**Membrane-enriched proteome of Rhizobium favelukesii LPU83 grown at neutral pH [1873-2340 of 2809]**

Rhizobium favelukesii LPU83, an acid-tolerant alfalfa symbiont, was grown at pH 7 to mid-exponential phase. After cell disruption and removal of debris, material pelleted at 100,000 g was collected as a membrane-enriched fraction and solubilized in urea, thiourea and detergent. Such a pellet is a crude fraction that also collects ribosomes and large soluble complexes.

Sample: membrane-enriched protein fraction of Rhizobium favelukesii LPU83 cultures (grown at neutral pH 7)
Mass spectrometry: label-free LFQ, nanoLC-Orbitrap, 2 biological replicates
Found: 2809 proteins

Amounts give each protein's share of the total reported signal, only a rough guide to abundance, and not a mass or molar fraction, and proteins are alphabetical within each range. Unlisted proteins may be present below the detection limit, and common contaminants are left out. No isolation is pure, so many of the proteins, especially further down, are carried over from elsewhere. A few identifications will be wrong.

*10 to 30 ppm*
Acyl carrier protein (acpP)
Methylated-DNA/protein-cysteinemethyltransferase (ada1)
Adenine deaminase (ade1)
Putative peptidase (attS)
Biotin transcriptional regulator bifunctional protein (birA)
Chemotaxis protein methyltransferase (cheR)
Chemotaxis protein cheW (cheW1)
Precorrin-4 C(11)-methyltransferase (cobM)
Beta-fructofuranosidase (cscA)
Adenylate/guanylate cyclase with CHASE sensor (cya5)
D-alanine transaminase (dat)
ABC transporter (dppB3)
Putative transport protein (exoT)
3-oxoacyl-[acyl-carrier-protein] reductase (fabG1)
Electron transfer protein 1, mitochondrial (fdx)
Ferric uptake regulation protein (fur)
Glycolate oxidase FAD binding subunit (glcE)
Glucokinase (glk)
Glutamine synthetase (glnA3)
ABC transporter, nucleotide binding/ATPase protein (glnQ)
Putative glutamine amidotransferase protein (guaA1)
GMP synthase (Glutamine-hydrolysing) (guaA5)
Integration host factor subunit alpha (ihfA)
HTH-type transcriptional repressor allR Negative regulator of allantoin and glyoxylate utilization operons (kdgR)
Potassium-transporting ATPase ATP-binding subunit (kdpB)
Lipoprotein nlpD (lppB)
Putative conserved protein (LPU83_0034)
Acetyltransferase protein (LPU83_0103)
Putative conserved protein (LPU83_0105)
Putative oxidoreductase protein (LPU83_0172)
Putative conserved protein (LPU83_0180)
Putative pilus assembly protein (LPU83_0212)
Putative LysR family transcriptional regulator (LPU83_0424)
Lysophospholipase NTE1 (LPU83_0949)
Uncharacterized protein (LPU83_1292)
Inositol 2-dehydrogenase/D-chiro-inositol 3-dehydrogenase (LPU83_1319)
UPF0361 protein (LPU83_1360)
Putative conserved protein (LPU83_1689)
Putative conserved protein (LPU83_1820)
Inosine-5-monophosphate dehydrogenase (LPU83_2068)
Putative kinase/esterase protein (LPU83_2108)
Putative conserved membrane protein (LPU83_2233)
Lipoprotein (LPU83_2305)
Secreted protein (LPU83_2354)
ABC transporter related (LPU83_2371)
DUF1489 family protein (LPU83_2385)
FecR protein domain-containing protein (LPU83_2420)
Protein COQ10 B, mitochondrial (LPU83_2548)
HTH-type transcriptional repressor yvoA (LPU83_2788)
S-adenosylmethionine uptake transporter (LPU83_2837)
Putative RuBisCO transcriptional regulator (LPU83_2843)
Solute carrier family 22 member 6 Organic anion transporter 1 (LPU83_2959)
Probable phosphoketolase (LPU83_3113)
Tat pathway signal sequence domain protein (LPU83_3144)
tRNA/rRNA methyltransferase SpoU type domain-containing protein (LPU83_3216)
Uncharacterized protein (LPU83_3361)
Putative inosine-5-monophosphate dehydrogenase IMD4 IMP dehydrogenase (LPU83_3530)
Putative glutamine amidotransferase (LPU83_3622)
Putative signaling protein CC_0091 (LPU83_3650)
Transcriptional regulator protein (LPU83_3703)
Phospholipid/glycerol acyltransferase (LPU83_3907)
Phosphinothricin acetyltransferase (LPU83_3970)
Putative conserved protein (LPU83_3984)
Putative nucleotide permease protein (LPU83_3990)
Putative amino acid ABC transporter, permease protein (LPU83_3993)
Putative phosphohistidine phosphatase (LPU83_3996)
Putative conserved protein (LPU83_4037)
Putative transcriptional regulator protein, GntR family (LPU83_4076)
Putative conserved protein (LPU83_4186)
PAS domain S-box (LPU83_pLPU83b_0044)
HTH rpiR-type domain-containing protein (LPU83_pLPU83b_0089)
Putative peptide ABC transporter ATP-binding protein y4tR (LPU83_pLPU83b_0169)
Peptide synthase (LPU83_pLPU83b_0416)
HTH OST-type domain-containing protein (LPU83_pLPU83c_0005)
FMNH2-dependent monooxygenase protein (LPU83_pLPU83c_0174)
DNA polymerase III subunit epsilon (LPU83_pLPU83c_0264)
LssY-like C-terminal domain-containing protein (LPU83_pLPU83c_0307)
Uxu operon regulator (LPU83_pLPU83c_0367)
HTH-type transcriptional regulator regA (LPU83_pLPU83c_0410)
Alcohol dehydrogenase zinc-binding domain protein (LPU83_pLPU83c_0546)
DNA polymerase LigD, ligase domain protein (LPU83_pLPU83c_0571)
3-oxo-tetronate kinase (LPU83_pLPU83c_0746)
Cystathionine beta-lyase/cystathionine gamma-synthase (LPU83_pLPU83d_0071)
Family 3 adenylate cyclase (LPU83_pLPU83d_0123)
FAD-dependent urate hydroxylase HpyO/Asp monooxygenase CreE-like FAD/NAD(P)-binding domain-containing protein (LPU83_pLPU83d_0144)
Transcriptional regulator (LPU83_pLPU83d_0176)
Glycosyltransferase 2-like domain-containing protein (LPU83_pLPU83d_0229)
ABC-type uncharacterized transport system, permease component (LPU83_pLPU83d_0288)
Transcriptional regulator of sugar metabolism (LPU83_pLPU83d_0398)
Glycine/D-amino acid oxidase, deaminating (LPU83_pLPU83d_0720)
Transcriptional regulator/sugar kinase (LPU83_pLPU83d_0760)
HTH luxR-type domain-containing protein (LPU83_pLPU83d_0848)
Transcriptional regulator with HTH domain and aminotransferase domain-containing protein (LPU83_pLPU83d_0870)
HipA domain-containing protein (LPU83_pLPU83d_1024)
Beta-glucanase/beta-glucan synthetase (LPU83_pLPU83d_1110)
Choline dehydrogenase-like flavoprotein (LPU83_pLPU83d_1112)
Transcriptional regulator (LPU83_pLPU83d_1154)
Transcriptional regulator (LPU83_pLPU83d_1301)
Transcriptional regulator (LPU83_pLPU83d_1341)
Exopolysaccharide biosynthesis protein, WecB/TagA/CpsF family (LPU83_pLPU83d_1436)
Beta-xylanase (LPU83_pLPU83d_1441)
NADP oxidoreductase coenzyme F420-dependent (LPU83_pLPU83d_1629)
Uncharacterized protein (LPU83_pLPU83d_1757)
SHOCT domain-containing protein (LPU83_pLPU83d_1759)
LysR family transcriptional regulator (LPU83_pLPU83d_1769)
Putative dehydrogenase (LPU83_pLPU83d_1822)
Putative chemoreceptor y4sI Methyl-accepting chemotaxis protein (mcpU)
Oxygen regulatory protein nreC Nitrogen regulation protein C (mctR)
Putative monovalent cation/H+ antiporter subunit A (mnhA)
Divalent metal cation transporter MntH (mntH1)
Penicillin-binding protein, 1A family (mrcB)
Peptide methionine sulfoxide reductase MsrA (msrA)
Mannitol 2-dehydrogenase (mtlK)
UPF0160 protein (Myg1)
Nodulation protein W (nodW5)
Transcriptional repressor NrdR (nrdR)
Monooxygenase protein (ntaA3)
NADH dehydrogenase subunit M (nuoM)
Putative N-acetyltransferase p20 (p20)
Pca regulon regulatory protein (pcaR)
Pyridoxine/pyridoxamine 5-phosphate oxidase (pdxH)
HTH-type transcriptional regulator pecT Pectinase gene transcriptional regulator (pecT)
Peptidyl prolyl cis-trans isomerase D signal peptide protein (ppiD3)
Oligopeptidase B (ptrB)
Phosphotransferase system, enzyme I, PtsI (ptsI)
Ribose import ATP-binding protein RbsA 1 (rbsA1)
Ribosomal-protein-alanine N-acetyltransferase (rimI)
Acetylornithine aminotransferase (rocD)
Selenide, water dikinase (selD)
Putative RNA polymerase sigma-D factor (sigD)
Sarcosine oxidase, subunit delta (soxD)
Putative iron-sulfur cluster insertion protein erpA (sufA)
Two-component system, OmpR family, sensor histidine kinase TctE (tctE)
Thiamine-phosphate synthase (thiE3)
Thiazole synthase (thiG)
Uncharacterized protein (tlyA)
Proline/betaine transporter Proline porter II (tphA)
Aromatic-amino-acid transaminase (tyrB)
4-hydroxybenzoate octaprenyltransferase (ubiA)
Ribonuclease VapC (vapC)
FAD linked oxidase domain protein (xyoA)
Putative transport protein hsrA High-copy suppressor of rspA (yieO)

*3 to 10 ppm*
HTH-type transcriptional activator AaeR (aaeR1)
Cetyl-CoA carboxylase biotin carboxyl carrier protein (accB)
Dibenzothiophene desulfurization enzyme C DBT sulfur dioxygenase (acd3)
Acetate kinase (ackA)
Multidrug resistance protein mdtC Multidrug transporter mdtC (acrF1)
Virulence factor family protein (acvB)
Lipolytic protein G-D-S-L family (ada3)
Alpha-glucosidase (aglA3)
LacI family transcriptional regulator (aglR)
Leucine-responsive transcriptional regulator (aldR)
Alanine racemase (alr)
ATP synthase protein I (atpI)
Putative ABC transporter ATP-binding protein Rv0986/MT1014 (attE)
Lipoamide acyltransferase component of branched-chain alpha-keto acid dehydrogenase complex (bkdB)
Leu/Ile/Val-binding protein LIV-BP (braC)
Heme exporter protein C (ccmC)
Uncharacterized protein (celG)
Putative cyclic beta-1,2-glucan modification protein (cgmA)
Citrate synthase (cisZ)
Citrate lyase subunit beta (citE)
Precorrin-3B C(17)-methyltransferase (cobJ)
tRNA-specific adenosine deaminase (codA)
Two-component system, OmpR family, sensor histidine kinase TctE (copS)
Cold shock protein cspJ (cspA1)
Cytochrome c oxidase subunit III (ctaE)
Putative pilus assembly protein (ctpH)
Copper homeostasis protein cutC homolog (cutC)
Adenylate/guanylate cyclase (cyaH5)
Adenylate/guanylate cyclase (cyaO)
Cytochrome c-type biogenesis protein ccmH Cytochrome c-type biogenesis protein cycL (cycL)
D-amino-acid dehydrogenase (dadA1)
Succinyl-diaminopimelate desuccinylase (dapE)
HTH-type transcriptional regulator dgdR 2,2-dialkylglycine decarboxylase repressor (dgdR)
Deoxyguanosinetriphosphate triphosphohydrolase-like protein (dgt)
DNA polymerase IV (dinP)
Exopolysaccharide production protein exoQ (exoQ)
7-carboxy-7-deazaguanine synthase (exsD)
Protein FixC (fixC)
Protein flaF (flaF)
Hydroxyacylglutathione hydrolase (gloB)
HTH-type transcriptional regulator glxA (glxA)
Protein glxC (glxC)
Putative GntR family transcriptional regulator (gntR)
Phosphoglycerate mutase (gpmB1)
Xanthine phosphoribosyltransferase (gpt)
Glutaredoxin protein (grxC)
Glutathione import ATP-binding protein GsiA (gsiA3)
2-hydroxyacid dehydrogenase (gyaR3)
Oxygen-dependent coproporphyrinogen-III oxidase (hemF)
Release factor glutamine methyltransferase (hemK)
UPF0194 membrane protein (hlyD3)
Transport permease protein (hndJ)
Flagellin (hrpN)
Histidine utilization repressor (hutC)
Invasion protein B Invasion-associated locus protein B (ialB)
Small heat shock protein ibpA 16 kDa heat shock protein A (ibpA)
Inositol monophosphatase 3 (IMP3)
Iphage-related integrase/recombinase (int)
2-amino-3-ketobutyrate coenzyme A ligase (kbl)
2-dehydro-3-deoxygluconokinase (kdgK)
LacI family transcriptional regulator (lacI)
Lactose transport ATP-binding protein LacK (lacK1)
17 kDa surface antigen (lipA1)
Dihydrolipoyl dehydrogenase (lpdV)
Putative glutathione S-transferase (LPU83_0015)
Putative conserved protein (LPU83_0018)
Putative zinc metallopeptidase protein (LPU83_0019)
Protein-N(Pi)-phosphohistidine-sugarphosphotransferase (LPU83_0033)
Putative cytochrome P450 (LPU83_0051)
Putative TetR family transcriptional regulator (LPU83_0176)
Putative MarR family transcriptional regulator (LPU83_0208)
Putative transposase (LPU83_0244)
Putative GntR family transcriptional regulator (LPU83_0272)
Putative conserved protein (LPU83_0288)
Putative conserved protein (LPU83_0300)
Putative acetyltransferase protein (LPU83_0321)
Putative conserved protein (LPU83_0358)
Putative conserved protein (LPU83_0385)
Ferritin Dps family protein (LPU83_0399)
Putative cyanate transport protein (LPU83_0412)
Putative conserved protein (LPU83_0421)
Putative transcriptional regulator protein (LPU83_0460)
Transcriptional regulator (LPU83_0506)
Putative carboxyphosphonoenolpyruvate phosphonomutase protein (LPU83_0515)
Putative osmoprotectant uptake system substrate-binding protein osmF (LPU83_0562)
Altronate hydrolase (LPU83_0571)
Uncharacterized protein (LPU83_0577)
GcrA cell cycle regulator (LPU83_0647)
Putative HTH-type transcriptional regulator Rv3095/MT3179 (LPU83_0699)
UPF0053 protein (LPU83_0703)
Organic hydroperoxide resistance protein-like 1 (LPU83_0752)
Uncharacterized protein (LPU83_0785)
PilZ domain-containing protein (LPU83_0840)
tRNA uridine 5-carboxymethylaminomethyl modification enzyme mnmG Glucose-inhibited division protein A (LPU83_0846)
Coiled-coil domain-containing protein 80 (LPU83_0868)
Transmembrane anti-sigma factor (LPU83_0885)
LysR family transcriptional regulator (LPU83_0916)
Protein erfK/srfK (LPU83_0922)
Phosphatase and actin regulator 4 (LPU83_0945)
Putative glycosyltransferase protein (LPU83_0981)
Thioesterase domain-containing protein (LPU83_1030)
Putative HTH-type transcriptional regulator ydfF (LPU83_1081)
HTH-type transcriptional repressor nsrR (LPU83_1111)
ThiJ/PfpI family protein (LPU83_1199)
Transcriptional repressor rcnR (LPU83_1201)
Two-component system, cell cycle sensor histidine kinase DivJ (LPU83_1237)
Porcine endogenous retrovirus A receptor 2 homolog PERV-A receptor 2 homolog (LPU83_1238)
DUF1214 domain-containing protein (LPU83_1244)
Uncharacterized protein (LPU83_1272)
3-oxoacyl-acyl-carrier-protein synthase (LPU83_1278)
HD domain-containing protein (LPU83_1345)
Transmemrbane protein (LPU83_1461)
HAD-superfamily hydrolase, subfamily IA, variant 3 (LPU83_1482)
Uncharacterized protein (LPU83_1551)
Putative conserved protein (LPU83_1624)
Putative conserved protein (LPU83_1805)
Long-chain fatty acid transport protein (LPU83_1865)
Putative conserved protein (LPU83_1885)
Methyltransferase type 11 (LPU83_1891)
Putative transcriptional regulatory protein (LPU83_1916)
Uncharacterized protein (LPU83_1970)
Mandelate racemase/muconate lactonizing protein (LPU83_2066)
Putative conserved protein (LPU83_2071)
Putative acyl carrier protein (LPU83_2129)
Putative conserved protein (LPU83_2177)
Sugar ABC transporter, permease (LPU83_2199)
Putative pyridoxine biosynthesis protein (LPU83_2236)
Bicyclomycin resistance protein Sulfonamide resistance protein (LPU83_2297)
Putative xanthine dehydrogenase subunit A XDHase subunit A (LPU83_2322)
DoxX family protein (LPU83_2356)
Maltose-binding periplasmic protein MMBP (LPU83_2374)
Flavin reductase like domain-containing protein (LPU83_2404)
UPF0118 membrane protein (LPU83_2407)
Putative ABC transporter permease protein yufQ (LPU83_2445)
Simple sugar transport system ATP-binding protein (LPU83_2448)
FMN reductase (LPU83_2524)
UPF0076 protein (LPU83_2584)
Zinc finger CHCC-type domain-containing protein (LPU83_2597)
Hydroxypyruvate isomerase (LPU83_2612)
Putative HTH-type transcriptional regulator Mb1581 (LPU83_2648)
Putative transmembrane anti-sigma factor (LPU83_2665)
HTH-type transcriptional activator rhaS L-rhamnose operon regulatory protein rhaS (LPU83_2695)
N-acetyltransferase domain-containing protein (LPU83_2720)
DUF4432 domain-containing protein (LPU83_2767)
Putative amino-acid permease C74,04 (LPU83_2773)
Spermidine/putrescine transport system substrate-binding protein (LPU83_2776)
Putative ABC transporter extracellular-binding protein yurO (LPU83_2786)
Immunoglobulin A1 protease IGA1 protease (LPU83_2849)
Putative hydrolase protein (LPU83_2902)
MaoC-like domain-containing protein (LPU83_2935)
RNA pyrophosphohydrolase (LPU83_2962)
Uncharacterized protein (LPU83_2965)
DUF2161 domain-containing phosphodiesterase (LPU83_2977)
Activator of Hsp90 ATPase homologue 1/2-like C-terminal domain-containing protein (LPU83_3014)
tRNA 5-methylaminomethyl-2-thiouridine biosynthesis bifunctional protein mnmC tRNA mnm(5)s(2)U biosynthesis bifunctional protein (LPU83_3049)
HTH cro/C1-type domain-containing protein (LPU83_3086)
Putative nucleotidyltransferase (LPU83_3178)
DUF1153 domain-containing protein (LPU83_3208)
Helix-turn-helix domain-containing protein (LPU83_3320)
Putative RuBisCO transcriptional regulator (LPU83_3324)
Translation initiation factor IF-2 (LPU83_3337)
Lipid A export ATP-binding/permease protein msbA (LPU83_3342)
LacI family transcription regulator (LPU83_3371)
Putative HTH-type transcriptional regulator ydcQ (LPU83_3396)
Fumarate reductase flavoprotein subunit (LPU83_3484)
YCII-related domain-containing protein (LPU83_3538)
5-nucleotidase (LPU83_3544)
Bile acid:sodium symporter (LPU83_3563)
Iron(III) transport system substrate-binding protein (LPU83_3583)
UPF0089 protein (LPU83_3584)
D-amino acid dehydrogenase small subunit (LPU83_3610)
Acetyl xylan esterase domain-containing protein (LPU83_3653)
Right origin-binding protein (LPU83_3673)
Oxidoreductase, short chain dehydrogenase/reductase family (LPU83_3700)
Short chain dehydrogenase (LPU83_3728)
Family 1 extracellular solute-binding protein (LPU83_3744)
Putative polysaccharide biosynthesis associated protein (LPU83_3790)
Putative transmembrane transport protein (LPU83_3797)
Glycosyl transferase family protein (LPU83_3799)
Putative conserved protein (LPU83_3801)
Ribonucleoside-diphosphate reductase (LPU83_3814)
Putative conserved protein (LPU83_3846)
Putative conserved protein (LPU83_3858)
Putative conserved protein (LPU83_3937)
Putative transcriptional regulator protein, LysR family (LPU83_4044)
Putative transcriptional regulator, MerR family (LPU83_pLPU83a_0033)
Amidase (LPU83_pLPU83b_0148)
Putative peptide ABC transporter periplasmic-binding protein y4tO (LPU83_pLPU83b_0172)
Putative aminotransferase C1771,03c (LPU83_pLPU83b_0176)
Uncharacterized protein (LPU83_pLPU83b_0317)
SIS domain-containing protein (LPU83_pLPU83b_0370)
HEPN domain-containing protein (LPU83_pLPU83b_0404)
Hydrolase (LPU83_pLPU83b_0417)
Monooxygenase (LPU83_pLPU83b_0419)
Flavin reductase domain-containing FMN-binding protein (LPU83_pLPU83b_0529)
Maltose/maltodextrin transport system ATP-binding protein (LPU83_pLPU83c_0043)
Putative 4-hydroxy-4-methyl-2-oxoglutarate aldolase (LPU83_pLPU83c_0105)
Mandelate racemase/muconate lactonizing protein (LPU83_pLPU83c_0114)
Putative ABC transporter ATP-binding protein y4oS (LPU83_pLPU83c_0146)
Putative nucleotidyltransferase (LPU83_pLPU83c_0291)
Transporter (LPU83_pLPU83c_0309)
LysR family transcriptional regulator (LPU83_pLPU83c_0313)
S-adenosylmethionine:tRNA ribosyltransferase-isomerase (LPU83_pLPU83c_0357)
Uncharacterized protein (LPU83_pLPU83c_0373)
DUF2950 domain-containing protein (LPU83_pLPU83c_0377)
Putative mscS family protein ybiO (LPU83_pLPU83c_0382)
Zinc-binding alcohol dehydrogenase (LPU83_pLPU83c_0420)
Sodium, potassium, lithium and rubidium/H(+) antiporter (LPU83_pLPU83c_0449)
PemK-like protein (LPU83_pLPU83c_0602)
Aminomethyltransferase (LPU83_pLPU83c_0703)
Integrase catalytic domain-containing protein (LPU83_pLPU83c_0784)
Uncharacterized protein (LPU83_pLPU83c_0800)
Transcriptional regulator/sugar kinase (LPU83_pLPU83d_0034)
Esterase/lipase (LPU83_pLPU83d_0095)
ABC-type multidrug transport system, ATPase and permease component (LPU83_pLPU83d_0146)
Putative transmembrane transcriptional regulator (Anti-sigma factor) (LPU83_pLPU83d_0193)
Ketoreductase domain-containing protein (LPU83_pLPU83d_0208)
Phenylacetic acid degradation protein paaN (LPU83_pLPU83d_0243)
Transcriptional regulator (LPU83_pLPU83d_0273)
Putative ABC-type transport system, periplasmic component/surface lipoprotein (LPU83_pLPU83d_0290)
Transcriptional regulator, DeoR family (LPU83_pLPU83d_0372)
Isochorismatase hydrolase (LPU83_pLPU83d_0379)
AraC family transcriptional regulator (LPU83_pLPU83d_0386)
Site-specific recombinase, DNA invertase Pin (LPU83_pLPU83d_0424)
HSP20 family molecular chaperone (LPU83_pLPU83d_0434)
Transcriptional regulator (LPU83_pLPU83d_0583)
Putative ABC transporter ATP-binding protein y4oS (LPU83_pLPU83d_0586)
UPF0056 membrane protein (LPU83_pLPU83d_0659)
ABC transporter ATP-binding protein (LPU83_pLPU83d_0722)
Oxidoreductase (LPU83_pLPU83d_0730)
SyrB-like regulator (LPU83_pLPU83d_0749)
Transcriptional regulator (LPU83_pLPU83d_0751)
Uncharacterized protein (LPU83_pLPU83d_0752)
Mandelate racemase/muconate lactonizing enzyme C-terminal domain-containing protein (LPU83_pLPU83d_0769)
Transcriptional regulator/sugar kinase (LPU83_pLPU83d_0777)
Citrate transporter (LPU83_pLPU83d_0795)
Putative oxidoreductase SSP1627 (LPU83_pLPU83d_0842)
Uncharacterized protein (LPU83_pLPU83d_0873)
ATPase involved in chromosome partitioning (LPU83_pLPU83d_0879)
TetR family transcriptional regulator (LPU83_pLPU83d_0910)
Cation/multidrug efflux pump (LPU83_pLPU83d_0956)
Putative TetR family transcriptional regulatory protein (LPU83_pLPU83d_0968)
HEPN domain-containing protein,nucleotidyltransferase family protein (LPU83_pLPU83d_1099)
NAD-dependent epimerase/dehydratase (LPU83_pLPU83d_1113)
Protoporphyrinogen oxidase (LPU83_pLPU83d_1123)
Alpha 1,4-glycosyltransferase domain-containing protein (LPU83_pLPU83d_1125)
Fic family protein (LPU83_pLPU83d_1218)
LysR family transcriptional regulator (LPU83_pLPU83d_1310)
MocR-type GntR family transcriptional regulator (LPU83_pLPU83d_1316)
Impact N-terminal domain-containing protein (LPU83_pLPU83d_1382)
Lactoylglutathione lyase-like lyase (LPU83_pLPU83d_1385)
CENP-V/GFA domain-containing protein (LPU83_pLPU83d_1455)
NrtR DNA-binding winged helix domain-containing protein (LPU83_pLPU83d_1487)
Transcriptional regulator/sugar kinase (LPU83_pLPU83d_1504)
Short-chain dehydrogenase (LPU83_pLPU83d_1526)
RNA polymerase sigma factor, sigma-70 family (LPU83_pLPU83d_1554)
Beta-glucosidase-like glycosyl hydrolase (LPU83_pLPU83d_1576)
Putative transcriptional regulator (LPU83_pLPU83d_1581)
Putative short-chain dehydrogenase/reductase (LPU83_pLPU83d_1680)
IclR family transcriptional regulator (LPU83_pLPU83d_1724)
RES domain-containing protein (LPU83_pLPU83d_1756)
Rrf2 family protein, putative transcriptional regulator (LPU83_pLPU83d_1814)
Microcystinase C (LPU83_pLPU83d_1829)
Transcriptional regulator (LPU83_pLPU83d_1832)
Uncharacterized protein (LPU83_pLPU83d_1833)
N-acetyl-beta-hexosaminidase (LPU83_pLPU83d_1834)
DUF2332 domain-containing protein (LPU83_pLPU83d_1892)
Putative transcriptional regulator (LPU83_pLPU83d_1921)
Uncharacterized protein (LPU83_pLPU83d_1923)
YcaO domain-containing protein (LPU83_pLPU83d_1924)
Transcriptional regulator (LPU83_pLPU83d_1938)
UDP-3-O-acyl-N-acetylglucosamine deacetylase (lpxC)
Transcriptional activator protein luxR (luxR5)
Glycoside hydrolase protein (lyc)
Methionine aminopeptidase (map2)
Putative chemoreceptor mcpE (mcpE)
Cystathionine beta-lyase (metC)
Methionyl-tRNA synthetase (metS)
Multidrug resistance protein mdtA Multidrug transporter mdtA (mexE)
Membrane-bound lytic murein transglycosylase protein (mltA)
3-hydroxyisobutyrate dehydrogenase (mmsB)
Na(+)/H(+) antiporter subunit E Multiple resistance and pH homeostasis protein E (mnhE)
Molybdenum cofactor biosynthesis protein B (moaB)
OmpA-like domain-containing protein (motB1)
ATPase BadF/BadG/BcrA/BcrD type (NAGK)
Nitrate reductase (NIA1)
Nif-specific regulatory protein (nifA)
Nitrogenase iron protein (nifH1)
tRNA-dihydrouridine synthase (nifR)
Nodulation protein E (nodE)
Glutamine--fructose-6-phosphate aminotransferase [isomerizing] (nodM)
Dehydratase nodulation protein (nodN)
Biofilm growth-associated repressor (nolR1)
Octopine transport system permease protein occQ (occQ3)
Organic hydroperoxide resistance protein-like (ohr1)
Oligopeptide ABC transporter, permease protein (oppB)
Phosphoglucomutase (pgm)
Prephenate dehydratase protein (pheA)
Putative pterin-4-alpha-carbinolamine dehydratase (phhB)
Phosphonoacetate hydrolase (phnA)
Proline dehydrogenase transcriptional activator (putR)
3,4-dihydroxy-2-butanone 4-phosphate synthase (ribB)
Ribosome maturation factor RimM (rimM)
Putative TetR family transcriptional regulator (rmrR)
Ribonuclease HI (rnhA)
Ribonuclease HII (rnhB)
Putative ribosome biogenesis GTPase RsgA (rsgA)
RNA methyltransferase, TrmA family (rumA)
Putative pre-16S rRNA nuclease (ruvX)
Transcriptional regulator slyA (slyA)
Ornithine decarboxylase (speF)
DNA-3-methyladenine glycosylase I (tag)
Taurine import ATP-binding protein TauB (tauB)
Transcriptional regulatory protein tctD (tctD)
Thiamine-phosphate synthase (thiE)
Putative ABC transporter-binding protein DR_1438 (thuE)
tRNA 2-thiocytidine biosynthesis protein TtcA (ttcA)
Putative acetyltransferase protein (ttr)
sn-glycerol-3-phosphate import ATP-binding protein UgpC (ugpC)
NAD(P)H dehydrogenase (quinone) (wrbA)
Xanthine dehydrogenase small subunit (xdhA)
Xylose isomerase (xylA)
Xylulokinase (xylB)
Xylose transport system permease protein xylH (xylH)
Putative xanthine dehydrogenase YagS FAD-binding subunit (yagS)
Putative oxidoreductase yvaG (yvaG3)